== Felis catus FAM114A2 (Family with sequence similarity 114 member A2) [A0ABI7X1I5] ==

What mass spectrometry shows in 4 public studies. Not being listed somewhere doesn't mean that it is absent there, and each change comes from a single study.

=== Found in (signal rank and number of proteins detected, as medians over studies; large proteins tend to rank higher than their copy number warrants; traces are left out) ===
brain | no. 640 of 1300 (1 study)
blood serum | no. 860 of 1600 (1 study)
renal cortex | no. 1200 of 2600 (1 study)
renal medulla | no. 1200 of 2400 (1 study)
oocytes | no. 2000 of 3200 (1 study)